== CFI (Acrosin), Felis catus ==

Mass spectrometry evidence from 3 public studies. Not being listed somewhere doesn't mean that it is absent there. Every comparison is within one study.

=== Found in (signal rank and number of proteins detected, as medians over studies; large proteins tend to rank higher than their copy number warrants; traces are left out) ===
blood serum: #80 of 1600 (1 study)
connective tissue: #150 of 1800 (1 study)
renal medulla: #380 of 2400 (1 study)
renal cortex: #610 of 2600 (1 study)